Title: Chaperone protein DnaK (dnaK) in Mycolicibacterium smegmatis

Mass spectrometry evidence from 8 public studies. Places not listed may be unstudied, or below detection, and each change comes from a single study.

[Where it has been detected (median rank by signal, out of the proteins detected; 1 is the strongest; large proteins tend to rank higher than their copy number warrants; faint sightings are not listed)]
  cultured cells	rank 22 of 2800 (7 studies, 5 to 210)

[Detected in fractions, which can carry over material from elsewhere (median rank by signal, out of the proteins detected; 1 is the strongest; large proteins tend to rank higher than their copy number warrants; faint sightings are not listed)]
  cultured cells, soluble fraction	rank 19 of 1600 (1 study)
  cultured cells, ribosomes	rank 100 of 3100 (1 study)

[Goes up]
  heat shock 45 °C for 3 h vs 37 °C, wild type, in Mycolicibacterium smegmatis MC2 155 cultures grown in 7H9 medium: 1.9× (n=3)